Title: TUT1 (Speckle targeted PIP5K1A-regulated poly(A) polymerase) in Homo sapiens

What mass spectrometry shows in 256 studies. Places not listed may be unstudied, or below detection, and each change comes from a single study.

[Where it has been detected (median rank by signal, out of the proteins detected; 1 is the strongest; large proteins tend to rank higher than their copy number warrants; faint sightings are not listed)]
JJN-3 cells; no. 1800 of 8400 (1 study)
giant cell tumor of bone cells; no. 1900 of 7000 (1 study)
NCI-H929 cells; no. 2200 of 8500 (1 study)
LPS141 cells; no. 2200 of 6600 (1 study)
RC-K8 cells; no. 2500 of 7800 (1 study)
TEX cells; no. 2400 of 6800 (1 study)
Merkel cell carcinoma xenograft tumor (Homo sapiens with Mus musculus); no. 3000 of 11000 (1 study)
prostate tumor orthograft (Homo sapiens with Mus musculus); no. 1600 of 3000 (1 study)
cancer cell lines; no. 2700 of 6900 (2 studies, 1700 to 3700)
ERα-CALUX cells; no. 2300 of 4700 (1 study)
bone marrow plasma cells; no. 2600 of 5900 (1 study)
1BR3-hTERT cells; no. 2900 of 7400 (1 study)
D283 Med cells; no. 3200 of 9600 (1 study)
NCI-H838 cells; no. 1900 of 3100 (1 study)
MOLT-4 cells; no. 2600 of 5600 (2 studies, 1800 to 3300)
JeKo-1 cells; no. 2600 of 5500 (1 study)
osteosarcoma cells; no. 2900 of 7100 (1 study)
1321N1 cells; no. 3600 of 11000 (1 study)
THP-1 cells; no. 2700 of 6100 (4 studies, 2000 to 3300)
KYSE-270 cells; no. 3200 of 8300 (1 study)
HaCaT cells (Homo sapiens with Human alphaherpesvirus 1); no. 2700 of 5800 (1 study)
SK-MEL-239 cells; no. 2500 of 4700 (1 study)
HT-1080 cells; no. 3300 of 8200 (3 studies, 2800 to 3300)
T2 cells; no. 2500 of 4700 (1 study)
trophectoderm-like cells; no. 3400 of 8600 (1 study)
OCI-Ly1 cells; no. 3300 of 7900 (1 study)
SET-2 cells; no. 2900 of 5900 (1 study)
NBL-S cells; no. 2400 of 3900 (1 study)
cultured breast cell line; no. 3200 of 6900 (1 study)
fibroblasts (Homo sapiens with human cytomegalovirus); no. 3100 of 6600 (1 study)
MFM223 and MDA-MB-231 cells; no. 3200 of 6900 (1 study)
hESC-derived organoids; no. 3300 of 7200 (1 study)
SQ20B cells; no. 2200 of 3200 (1 study)
U2OS cells; no. 3200 of 6700 (10 studies, middle half 2600 to 3500)
OV81.2 cells; no. 3400 of 7200 (1 study)
NALM-6 cells; no. 3600 of 8100 (1 study)
SCaBER cells; no. 2900 of 5400 (1 study)
PeTa cells; no. 2400 of 3700 (1 study)
OE33 cells; no. 3000 of 5500 (1 study)
K562 cells; no. 3400 of 6900 (17 studies, middle half 3100 to 3800)
imBMEP-A cells; no. 2400 of 3500 (1 study)
LP-1 cells; no. 3700 of 8100 (1 study)
OCI-AML2 cells; no. 2700 of 4400 (1 study)
melanoma cells; no. 3600 of 7400 (1 study)
PANC-1 cells; no. 3800 of 8200 (2 studies, 2900 to 4700)
LNCaP AI cells; no. 3400 of 6700 (1 study)
SU.86.86 cells; no. 3700 of 7900 (1 study)
MAST109 cells; no. 3900 of 8700 (1 study)
NCI-H660 cells; no. 4100 of 9500 (1 study)
lymphoma cell lines; no. 4000 of 9100 (1 study)
MDA-MB-468 cells; no. 4000 of 8800 (2 studies, 3500 to 4500)
HMy2.C1R cells; no. 3800 of 7700 (1 study)
mesenchymal stem cells; no. 3600 of 6800 (1 study)
A375 cells; no. 3400 of 6200 (5 studies, 2700 to 4400)
HL-60 cells; no. 3200 of 5500 (2 studies, 2600 to 3900)
Mast97 cells; no. 4100 of 8700 (1 study)
SKM-1 cells; no. 3400 of 6000 (1 study)
testis; no. 3300 of 5700 (1 study)
SH-SY5Y cells; no. 4100 of 8600 (8 studies, middle half 3900 to 5100)
Panc 10.05 cells; no. 3300 of 5500 (1 study)
T47D cells; no. 3600 of 6400 (2 studies, 3200 to 4000)
LM2 cells; no. 3900 of 7400 (1 study)
OPM-2 cells; no. 4100 of 8100 (1 study)
Jurkat cells; no. 3900 of 7500 (9 studies, middle half 3500 to 4300)
SK-MEL-147 cells; no. 4000 of 8000 (1 study)
cultured cancer cells; no. 4200 of 8300 (1 study)
22Rv1 cells; no. 3500 of 6000 (3 studies, 3300 to 3900)
UT-7 cells; no. 3500 of 5900 (1 study)
KG-1a cells; no. 3500 of 6000 (1 study)
MV4-11 cells; no. 3900 of 7400 (3 studies, 1500 to 5700)
T cells; no. 3100 of 4400 (1 study)
HCT116 cells; no. 4100 of 7600 (10 studies, middle half 3900 to 4800)
HEL cells; no. 3500 of 5500 (1 study)
induced pluripotent stem cells; no. 4100 of 7800 (12 studies, middle half 3500 to 4500)
MM.1S cells; no. 3900 of 7000 (3 studies, 3900 to 4200)
pluripotent stem cells; no. 3600 of 5600 (1 study)
MDA-MB-231 cells; no. 3900 of 6700 (2 studies, 2500 to 5200)
SD-1 cells; no. 3600 of 5700 (1 study)
A2780 cells; no. 4100 of 7600 (2 studies, 3400 to 4900)
HAP1 cells; no. 4200 of 7600 (5 studies, 3300 to 4900)
KG-1 cells; no. 3700 of 6000 (1 study)
Ewing sarcoma xenograft tumors (Homo sapiens with Mus musculus); no. 3600 of 5600 (1 study)
iPSC-derived cardiomyocytes; no. 5000 of 11000 (1 study)
renal proximal tubular epithelial cells; no. 3900 of 6400 (1 study)
embryoid bodies; no. 4100 of 7200 (1 study)
skeletal muscle; no. 3500 of 5100 (1 study)
SEM cells; no. 4400 of 8100 (1 study)
HEK293T cells; no. 4200 of 7400 (10 studies, middle half 3300 to 4900)
renal proximal tubular epithelial cells (Homo sapiens with BK polyomavirus); no. 3900 of 6400 (1 study)
HEK293 cells; no. 4300 of 7700 (7 studies, 3100 to 6300)
A375R cells; no. 3700 of 5600 (1 study)
prostate cancer cells; no. 4900 of 9600 (1 study)
bone marrow mesenchymal stem cells; no. 4200 of 7100 (1 study)
SK-N-BE(2) cells (Homo sapiens with Human alphaherpesvirus 3); no. 3700 of 5600 (1 study)
A431 cells; no. 4500 of 8000 (2 studies, 4100 to 4900)
NB4 cells; no. 3900 of 6000 (1 study)
LNCaP cells; no. 4100 of 6500 (4 studies, 3600 to 4200)
SIG-M5 cells; no. 3800 of 5800 (1 study)
medulloblastoma; no. 4600 of 8200 (1 study)
SaOS-2 cells; no. 4200 of 7000 (1 study)
lung; no. 4700 of 8800 (1 study)
Ramos cells; no. 4100 of 6700 (2 studies, 3900 to 4400)
cerebral organoids; no. 4300 of 7300 (2 studies, 3400 to 5200)
MD55A3 cells; no. 4400 of 7700 (1 study)
medulloblastoma tumor; no. 4600 of 8300 (1 study)
RS4;11 cells; no. 3900 of 5800 (1 study)
KCNR cells; no. 4800 of 8700 (1 study)
HFFF-TERT fibroblasts (Homo sapiens with Human betaherpesvirus 5); no. 4500 of 7800 (1 study)
MM6 cells; no. 4000 of 5900 (1 study)
HepG2 cells; no. 4700 of 8200 (3 studies, 4100 to 6500)
COR-L24 cells; no. 4800 of 8500 (1 study)
Flp-In 293 cells; no. 4500 of 7700 (1 study)
embryonic stem cells; no. 4700 of 8100 (4 studies, 4000 to 4900)
KM12 cells; no. 4200 of 6700 (1 study)
U937 cells; no. 4200 of 6400 (3 studies, 2100 to 5100)
kidney tubular epithelial cells; no. 5000 of 9200 (1 study)
EOL-1 cells; no. 4000 of 5900 (1 study)
Huh7 cells; no. 5400 of 10000 (2 studies, 4900 to 5800)
SUM159PT cells; no. 4300 of 6800 (2 studies, 3900 to 4800)
MIA PaCa-2 cells; no. 4900 of 8600 (1 study)
AML cells; no. 4300 of 6600 (1 study)
cancer-associated fibroblasts; no. 4200 of 6400 (1 study)
MCF7 cells; no. 4500 of 7100 (8 studies, middle half 3600 to 4600)
PC-3 cells; no. 4600 of 7500 (4 studies, 4100 to 5100)
U1 cells (Homo sapiens with Human immunodeficiency virus 1); no. 4300 of 6400 (1 study)
OVCAR-3 cells; no. 5000 of 8700 (2 studies, 4500 to 5500)
A673 cells; no. 4300 of 6300 (1 study)
TT cells; no. 4800 of 8100 (1 study)
EBC-1 cells; no. 4600 of 7100 (1 study)
CD8+ CAR-T cells; no. 4300 of 6400 (1 study)
NCI-H1568 cells; no. 4600 of 7200 (1 study)
iPSC-derived neuronal cells; no. 4800 of 7600 (1 study)
HFFF2 cells (Homo sapiens with Human betaherpesvirus 5); no. 4500 of 6800 (1 study)
NB1 cells; no. 5000 of 8300 (2 studies, 4100 to 5900)
KBM-7 cells; no. 4800 of 7500 (1 study)
endothelial colony forming cells; no. 5000 of 8300 (1 study)
BT-549 cells; no. 4600 of 7000 (1 study)
LS180 cells; no. 5800 of 11000 (1 study)
K029A cells; no. 4500 of 6600 (1 study)
RKO cells; no. 4700 of 7100 (2 studies, 4300 to 5100)
IMR-90 cells; no. 5100 of 8500 (1 study)
SK-MEL-2 cells; no. 5000 of 8000 (1 study)
THP-1 macrophages; no. 4700 of 7100 (1 study)
HaCaT cells; no. 5100 of 8400 (3 studies, 2800 to 5600)
QBI-293 cells; no. 4700 of 7000 (1 study)
A-498 cells; no. 4800 of 7400 (1 study)
SW620 cells; no. 4800 of 7200 (1 study)
SK-MEL-28 cells; no. 5900 of 11000 (1 study)
SK-N-BE(2) cells; no. 5000 of 7600 (1 study)
HFFF-TERT fibroblasts (Homo sapiens with human cytomegalovirus); no. 4900 of 7300 (1 study)
foreskin fibroblasts; no. 5500 of 9000 (1 study)
SW1463 cells; no. 5400 of 8600 (1 study)
glioblastoma cells; no. 5000 of 7200 (1 study)
MCF7 and T47D cells; no. 5000 of 7400 (1 study)
NCI-H1975 cells; no. 5200 of 7900 (1 study)
DLD-1 cells; no. 5600 of 8900 (3 studies, 3900 to 5700)
THP-1 macrophages (Homo sapiens with Vaccinia virus); no. 5000 of 7200 (1 study)
HT-29 cells; no. 5100 of 7500 (3 studies, 3600 to 6100)
HMC3 cells; no. 5300 of 8100 (2 studies, 5200 to 5500)
MEG-01 cells; no. 5200 of 7400 (1 study)
iPSC-derived astrocytes (Homo sapiens with JC polyomavirus); no. 5300 of 7600 (1 study)
iPSC-derived macrophages; no. 5800 of 9100 (1 study)
PSN1 cells; no. 5700 of 8900 (1 study)
NCI-H2030 cells; no. 5500 of 7900 (1 study)
MEL202 R625G-DEG cells; no. 5500 of 7900 (1 study)
SW480 cells; no. 5600 of 8200 (2 studies, 5400 to 5900)
mammary xenograft tumor (Homo sapiens with Mus musculus); no. 5600 of 8100 (1 study)

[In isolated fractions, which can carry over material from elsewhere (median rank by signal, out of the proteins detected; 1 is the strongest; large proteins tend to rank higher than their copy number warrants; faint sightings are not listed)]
KU812 cells, RNA-binding proteome; no. 390 of 1400 (1 study)

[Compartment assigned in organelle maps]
nucleus; NCI-H1568 cells, NCI-H1975 cells, NCI-H2009 cells, NCI-H727 cells, SGBS adipocytes, SGBS preadipocytes
cytosol (UniProt gives nucleus and nucleolus); U2OS cells, HEK293 cells

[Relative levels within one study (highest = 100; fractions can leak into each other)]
T47D cells 100, HCC38 cells 87, CAL-51 cells 71, SUM149PT cells 65, down to BT-20 cells 46
HCC1599 cells 100, HCC2157 cells 91, MDA-MB-468 cells 69, MDA-MB-453 cells 68, down to MDA-MB-231 cells 49
induced pluripotent stem cells 100, HT-29 cells 75, RKO cells 50
SET-2 cells 100, SKM-1 cells 74, UT-7 cells 62, KG-1a cells 62, down to U-937 cells 17
KYSE-270 cells 100, SU.86.86 cells 73, COR-L24 cells 42, TT cells 40
Jurkat cells 100, SK-N-AS cells 66, HEK293T cells 60, CAL-33 cells 39
U2OS cells 100, HCT116 cells 63, HEK293T cells 61, RPE1 cells 46
SK-MEL-147 cells 100, LPS141 cells 98, K562 cells 67, Jurkat cells 65, down to MCF7 cells 37

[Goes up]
DZNep vs vehicle, mock-infected, in human A549-ACE2 cells: 2.2-fold (n=4)
DZNep vs vehicle, SARS-CoV infected, in human A549-ACE2 cells: quantified only in SARS-CoV DZNep (n=4)
EBV infection (2 days) vs uninfected, in primary B cells isolated from human peripheral blood and cultured: 1.7-fold (n=3)
EBV infection (4 days) vs uninfected, in primary B cells isolated from human peripheral blood and cultured: 1.6-fold (n=3)
EBV infection (7 days) vs uninfected, in primary B cells isolated from human peripheral blood and cultured: 1.5-fold (n=3)
EBV infection (14 days) vs uninfected, in primary B cells isolated from human peripheral blood and cultured: 1.6-fold (n=3)
EBV infection (28 days) vs uninfected, in primary B cells isolated from human peripheral blood and cultured: 1.7-fold (n=3)
triple-negative breast tumor vs matched adjacent non-tumor tissue, in surgically resected breast tissue from patients with triple-negative breast cancer: 2.3-fold (n=9)
MLN4924 (2 µM, 6 h) vs DMSO, in human HEK293T cells: 1.6-fold (n=3)
MLN4924 (2 µM, 24 h) vs DMSO, in human HEK293T cells: 1.9-fold (n=3)
chronic heat stress 39 °C for 1 day vs 37 °C, wild type, in human HEK293T cells: 1.8-fold (n=3)
chronic heat stress 39 °C for 4 days vs 37 °C, wild type, in human HEK293T cells: 1.5-fold (n=3)
MLN4924 vs DMSO in complete medium, in human HEK293T cells: quantified only in MLN complete (n=4)
NCGC-6782 (1 µM, 24 h) vs DMSO, in human HT-1080 cells: 2.1-fold (n=4)
iPSC 201B7 vs parental dermal fibroblasts, in human induced pluripotent stem cells 201B7 vs human dermal fibroblasts HDF1388 in culture: 4.7-fold (n=3)
chronic BRAF-inhibitor resistant vs parental, both DMSO-treated, in human K029A melanoma cells: 2-fold (n=3)
pitavastatin plus GGPP vs pitavastatin alone, in BRAF-inhibitor resistant cells, in human K029A melanoma cells: 1.6-fold (n=3)
imatinib-resistant ImR vs parental K562, both drug-free, in human K562 chronic myeloid leukemia cells and their imatinib-resistant derivative ImR: 1.4-fold (n=4)
differentiation day 4 (96 h) vs proliferating myoblasts (day -1), in immortalized human KM155C25 skeletal muscle satellite cells: 1.4-fold (n=3)
radioresistant vs parental (radiosensitive), in human MDA-MB-231 triple-negative breast cancer cells: 1.7-fold (n=3)
5 uM brequinar (7 days) vs DMSO, in human PaTu-8902 pancreatic cancer cells: 1.8-fold (n=3)
VZV infection (48 h) vs uninfected, in human SK-N-BE2 neuroblastoma cells: 2.4-fold (n=12)
Pladienolide B (1.5 nM, 48 h) vs untreated, in human SW620 colorectal adenocarcinoma cells: 1.4-fold (n=3)
DON vs untreated, in human U1 promonocytic cells latently infected with HIV-1: 1.4-fold (n=3)
DON plus prostratin vs untreated, in human U1 promonocytic cells latently infected with HIV-1: 1.4-fold (n=3)

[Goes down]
6 Gy irradiation (48 h) vs untreated, in PBRM1 knockout cells, in human 1BR3-hTERT immortalized fibroblasts: 1.7-fold (n=2)
SARS-CoV-2 infection (24 h) vs uninfected, in human A549-ACE2 cells: 1.6-fold (n=2)
doxycycline-induced EWSR1-FLI1 knockdown vs untreated, in human A673 Ewing sarcoma cells with doxycycline-inducible EWSR1-FLI1 shRNA: 1.8-fold (n=3)
tazemetostat vs DMSO, wild-type HIV-1 infection, in human CD4+ T cells infected in vitro with wild-type HIV-1: 1.6-fold (n=6)
menadione vs untreated, in human DU145 prostate cancer cells: 2.1-fold (n=4)
doxycycline-induced EWSR1-ERG knockdown vs untreated, in human EW-3 Ewing sarcoma cells with doxycycline-inducible EWSR1-ERG shRNA: 1.6-fold (n=3)
YRDC knockdown vs control knockdown, both in high threonine medium, in human GSC456 glioblastoma stem cells: 1.4-fold (n=4)
gefitinib-resistant HCC827/GR vs parental HCC827, in human HCC827 lung adenocarcinoma cells: 1.7-fold (n=3)
miR-195-5p mimic vs negative control mimic, in human HCT116 colorectal cancer cells: 2.4-fold (n=3)
miR-497-5p mimic vs negative control mimic, in human HCT116 colorectal cancer cells: 2-fold (n=3)
cycloheximide (100 µg/ml, 24 h) vs DMSO, in human HEK293 cells: 1.9-fold (n=3)
CC-885 (1 µM, 24 h) vs DMSO, in human HEK293 cells: 1.7-fold (n=3)
cPDS vs untreated, in human HEK293T cells: 1.8-fold (n=5)
RSL3 vs vehicle (DMSO), in human HT-1080 fibrosarcoma cells: 1.3-fold (n=3)
PHD2 and GSTP1 double knockout vs control, in human HT29 colorectal cancer cells: 1.8-fold (n=3)
replicative senescent vs proliferative, in NP-40-insoluble fraction of human IMR90 lung fibroblasts: 1.5-fold (n=4)
replicative senescent vs proliferative, both ATP-supplemented, in NP-40-insoluble fraction of human IMR90 lung fibroblasts: 1.6-fold (n=4)
replicative senescent vs proliferative, in total lysate of human IMR90 lung fibroblasts: 1.6-fold (n=4)
Inflachromene (5 days) vs untreated, in proliferative early-passage human IMR90 lung fibroblasts: 2.7-fold (n=3)
DMAG-17 (3 days) vs untreated, in proliferative early-passage human IMR90 lung fibroblasts: 1.5-fold (n=3)
serum starvation (0.01% FBS, 1 day) vs complete medium, in proliferative early-passage human IMR90 lung fibroblasts: 1.7-fold (n=3)
induced hepatocytes vs iPSCs, both control, in induced hepatocytes differentiated from human iPSCs in culture vs human induced pluripotent stem cells: 1.9-fold (n=5)
Ngn2-induced neurons (18 days) vs hiPSCs, in human hiPSC-derived Ngn2-induced neurons vs human hiPSCs: 7.9-fold (n=2)
day 1 vs day 0 of neuronal differentiation, in H9 human embryonic stem cells differentiating into induced neurons by NGN2 induction: 1.3-fold (n=2)
day 2 vs day 0 of neuronal differentiation, in H9 human embryonic stem cells differentiating into induced neurons by NGN2 induction: 1.7-fold (n=2)
day 4 vs day 0 of neuronal differentiation, in H9 human embryonic stem cells differentiating into induced neurons by NGN2 induction: 2-fold (n=2)
day 6 vs day 0 of neuronal differentiation, in H9 human embryonic stem cells differentiating into induced neurons by NGN2 induction: 2.2-fold (n=2); this study has 3 more such comparisons
day 7 of neuronal induction vs undifferentiated iPSCs, in human iPSC-derived cells carrying doxycycline-inducible NGN2, cultured feeder-free: 3.2-fold (n=3)
day 14 of neuronal induction vs undifferentiated iPSCs, in human iPSC-derived cells carrying doxycycline-inducible NGN2, cultured feeder-free: 2.3-fold (n=3)
iPSC-derived endothelial cells (day 21) vs undifferentiated iPSCs, in human iPSC-derived endothelial cells vs human induced pluripotent stem cells: 2.7-fold (n=3)
day 17 of differentiation vs day 0, in human induced pluripotent stem cells differentiated into keratinocytes in culture: 3-fold (n=5)
day 3 of neuronal differentiation vs undifferentiated iPSCs, in human KOLF2.1J iPSCs differentiated into neurons in culture: 1.9-fold (n=5)
day 7 of neuronal differentiation vs undifferentiated iPSCs, in human KOLF2.1J iPSCs differentiated into neurons in culture: 4-fold (n=5)
day 21 of neuronal differentiation vs undifferentiated iPSCs, in human KOLF2.1J iPSCs differentiated into neurons in culture: 6-fold (n=5)
day 7 of differentiation vs day 0 iPSCs, in human Ff-I01 iPSCs differentiated into hepatocyte-like cells in 2D culture: 1.7-fold (n=3)
day 9 of differentiation vs day 0 iPSCs, in human Ff-I01 iPSCs differentiated into hepatocyte-like cells in 2D culture: 3.1-fold (n=3)
day 11 of differentiation vs day 0 iPSCs, in human Ff-I01 iPSCs differentiated into hepatocyte-like cells in 2D culture: 3.4-fold (n=3)
day 13 of differentiation vs day 0 iPSCs, in human Ff-I01 iPSCs differentiated into hepatocyte-like cells in 2D culture: 4.4-fold (n=3); this study has 2 more such comparisons
pitavastatin (24 h) vs DMSO, in BRAF-inhibitor resistant cells, in human K029A melanoma cells: 1.6-fold (n=3)
pitavastatin (24 h) vs DMSO, in LacZ-expressing cells, in chronically BRAF-inhibitor adapted human K029A melanoma cells: 1.4-fold (n=3)
PMA vs untreated, in SNORD91A-inactivated cells, in human K562 cells with SNORD91A gene inactivated: 2-fold (n=4)
heat shock (0 h recovery) vs mock shock, in NP-40-soluble proteins of human K562 cells: 1.8-fold (n=3)
heat shock (2 h recovery) vs mock shock, in NP-40-soluble proteins of human K562 cells: 2.5-fold (n=3)
compound T (48 h) vs DMSO, in human LNCaP cells: 1.6-fold (n=3)
STARD7 shRNA knockdown vs control shRNA, in human MCF7 breast cancer cells: 1.6-fold (n=3)
palbociclib (7 days) vs DMSO, in serum-containing medium, in human MDA-MB-231 breast cancer cells: 1.5-fold (n=2)
palbociclib (7 days) vs DMSO, serum-free medium for the last 24 h, in human MDA-MB-231 breast cancer cells: 1.4-fold (n=3)
doxycycline-induced EWSR1-FLI1 knockdown vs untreated, in human MHH-ES-1 Ewing sarcoma cells with doxycycline-inducible EWSR1-FLI1 shRNA: 1.5-fold (n=3)
E14 (1 µM, 18 h) vs DMSO, in human MM.1S multiple myeloma cells: 1.5-fold (n=4)
doxycycline-induced CDS2 knockout vs DMSO vehicle, in human OMM2.5 uveal melanoma cells expressing Cas9 with a doxycycline-inducible CDS2 sgRNA: 1.5-fold (n=3)
PRLX-93936 (500 nM, 6 h) vs DMSO, in human PANC-1 pancreatic cancer cells: 1.7-fold (n=2)
PRLX-93936 (500 nM, 10 h) vs DMSO, in human PANC-1 pancreatic cancer cells: 2.1-fold (n=3)
RMC-7977 (168 h) vs DMSO, in human PANC-1 pancreatic cancer cells: 1.7-fold (n=3)
day 3 vs day 0 of neuronal induction, 2D culture, in human ReNcell neural stem cells differentiated into neurons: 1.7-fold (n=2)
day 8 vs day 0 of neuronal induction, 2D culture, in human ReNcell neural stem cells differentiated into neurons: 1.5-fold (n=2)
day 3 vs day 0 of neuronal induction, 3D culture, in human ReNcell neural stem cells differentiated into neurons: 1.5-fold (n=2)
10 µM TBBPA vs DMSO (4 days), in in vitro differentiated human SGBS adipocytes: 1.8-fold (n=4)
retinoic acid (7 days) vs vehicle, in human SH-SY5Y neuroblastoma cells: quantified only in vehicle 7 d (n=3)
2% DMSO vs N2B27 medium without DMSO, in human naive pluripotent stem cells differentiated in 2D culture toward trophectoderm: 2.7-fold
TBXT-inhibiting DARPin D4 vs control DARPin E3_5, both with IGFBP3 knockout, in human UM-Chor1 chordoma cells expressing Cas9: quantified only in IGFBP3 KO (n=3)

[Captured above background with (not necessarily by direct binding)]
TurboID-Δ133p53β pull-down vs TurboID alone, in streptavidin pull-downs from human U2OS Flp-In T-REx cells expressing TurboID fusions, induced with tetracycline for 24 h: quantified only in Δ133p53β (n=3)
TurboID-Δ40p53α pull-down vs TurboID alone, in streptavidin pull-downs from human U2OS Flp-In T-REx cells expressing TurboID fusions, induced with tetracycline for 24 h: quantified only in Δ40p53α (n=3)

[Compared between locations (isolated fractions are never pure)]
HT-29 cells vs iPSCs, in Homo sapiens: 1.3-fold lower (n=3)
nucleus vs whole cell input, in human neural stem cells: 1.9-fold lower (n=4)
nucleus vs cytosol, in human neural stem cells: 1.9-fold lower (n=4)
RKO cells vs iPSCs, in Homo sapiens: 2-fold lower (n=3)

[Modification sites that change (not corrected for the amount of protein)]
S133 phosphorylation (Q9H6E5): 30 min anti-IgM stimulation vs unstimulated, both with DMSO solvent, in human BL-2 Burkitt lymphoma cells: 1.5-fold lower (n=2)
S133 phosphorylation (Q9H6E5): MRTX1257 (24 h) vs DMSO, in human NCI-H358 lung cancer cells: 1.9-fold lower (n=4)
S133 phosphorylation (Q9H6E5): 10% serum (10 min) vs untreated, in human HaCaT cells: 3.8-fold lower (n=4)
S133 phosphorylation (Q9H6E5): vvDD-IL2 vaccinia virus infection vs mock, in human PANC-1 pancreatic carcinoma cells: 2.3-fold lower (n=4)
S133 phosphorylation (Q9H6E5): 4 days vs 0 min of differentiation, in human pluripotent stem cells differentiating into cerebral organoids: 1.4-fold lower (n=4)
S133 phosphorylation (Q9H6E5): 8 days vs 0 min of differentiation, in human pluripotent stem cells differentiating into cerebral organoids: 1.8-fold lower (n=4)
S6 phosphorylation (Q9H6E5): activation for 6 h vs unstimulated, in human Jurkat T cells: 2-fold lower (n=3)
S644 phosphorylation (Q9H6E5): 30 min anti-IgM stimulation vs unstimulated, both with DMSO solvent, in human BL-2 Burkitt lymphoma cells: 3.8-fold higher (n=2)
S644 phosphorylation (Q9H6E5): MRTX1257 (24 h) vs DMSO, in human NCI-H358 lung cancer cells: 7.3-fold lower (n=4)
S644 phosphorylation (Q9H6E5): vvDD-IL2 vaccinia virus infection vs mock, in human PANC-1 pancreatic carcinoma cells: 1.5-fold higher (n=4)
S644 phosphorylation (Q9H6E5): DYRK1B-SFB overexpression (doxycycline, 36 h) vs DYRK1B control line, in human RPE1 epithelial cells: 2.4-fold higher (n=2)
S653 phosphorylation (Q9H6E5): vvDD-IL2 vaccinia virus infection vs mock, in human PANC-1 pancreatic carcinoma cells: 1.6-fold higher (n=4)
T329 phosphorylation (Q9H6E5): MRTX1257 (24 h) vs DMSO, in human NCI-H358 lung cancer cells: 1.5-fold lower (n=4)
T329 phosphorylation (Q9H6E5): 10% serum (10 min) vs untreated, in human HaCaT cells: 5.5-fold higher (n=4)
T329 phosphorylation (Q9H6E5): 4 days vs 0 min of differentiation, in human pluripotent stem cells differentiating into cerebral organoids: 1.5-fold lower (n=4)
T329 phosphorylation (Q9H6E5): 8 days vs 0 min of differentiation, in human pluripotent stem cells differentiating into cerebral organoids: 1.5-fold lower (n=4)